== rbc-1 (WD_REPEATS_REGION domain-containing protein), Caenorhabditis elegans ==

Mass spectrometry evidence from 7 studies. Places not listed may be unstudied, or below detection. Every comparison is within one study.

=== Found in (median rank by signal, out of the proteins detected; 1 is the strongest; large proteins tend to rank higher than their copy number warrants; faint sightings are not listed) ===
young adult  no. 2100 of 5200 (2 studies, 1400 to 2800)
dauer larva  no. 1900 of 3100 (1 study)
whole animal  no. 2700 of 5500 (2 studies, 2000 to 3300)
larva  no. 2300 of 3300 (1 study)

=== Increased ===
insoluble protein aggregates from Caenorhabditis elegans; day 6 vs day 0, wild type: 1.9x (n=3)
insoluble fraction of lysate from non-synchronized hsp-17 deletion Caenorhabditis elegans heated at 37 °C; added Sip1 vs no added chaperone: 4.1x (n=4)

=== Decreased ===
soluble fraction of lysate from non-synchronized hsp-17 deletion Caenorhabditis elegans heated at 37 °C; added Hsp17 vs no added chaperone: 2.2x (n=4)
soluble fraction of lysate from non-synchronized hsp-17 deletion Caenorhabditis elegans heated at 37 °C; added Sip1 vs no added chaperone: 14x (n=4)

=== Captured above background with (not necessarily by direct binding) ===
antiserum co-immunoprecipitations from lysate of mixed-stage Caenorhabditis elegans worms; Sip1 pull-down vs pre-immune serum control, at 20 °C: 34x (n=3)
antiserum co-immunoprecipitations from lysate of mixed-stage Caenorhabditis elegans worms; Hsp16.2 pull-down vs pre-immune serum control, at 20 °C: 23x (n=3)
antiserum co-immunoprecipitations from lysate of mixed-stage Caenorhabditis elegans worms; Sip1 pull-down vs pre-immune serum control, at 37 °C: 20x (n=3)
antiserum co-immunoprecipitations from lysate of mixed-stage Caenorhabditis elegans worms; Hsp16.2 pull-down vs pre-immune serum control, at 37 °C: 23x (n=3)